## PF3D7_0205100 – Uncharacterized protein in Plasmodium falciparum

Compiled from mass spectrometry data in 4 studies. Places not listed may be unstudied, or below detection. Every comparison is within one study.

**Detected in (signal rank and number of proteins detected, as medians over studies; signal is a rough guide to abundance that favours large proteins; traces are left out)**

* cultured cells; #1400 of 4100 (1 study)
* stage V gametocytes; #1100 of 2300 (1 study)
* gametocytes; #1900 of 4300 (1 study)

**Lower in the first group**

* Plasmodium falciparum gametocytes in cultured human red blood cells | GD1 knockout vs wild type, day 3 | 2x (n=5)
* Plasmodium falciparum gametocytes in cultured human red blood cells | GD1 knockout vs wild type, day 5 | 2x (n=5)

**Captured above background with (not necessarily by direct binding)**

* streptavidin pull-downs from Plasmodium falciparum NF54 gametocytes | Md1-TurboID with biotin vs untagged wild type | quantified only in Md1-TurboID +biotin (n=3)
* streptavidin pull-downs from Plasmodium falciparum 3D7-iGP stage III gametocytes grown in human erythrocytes | SPM3-BirA*-GFP pull-down vs parental control pull-down | 3.1x (n=3)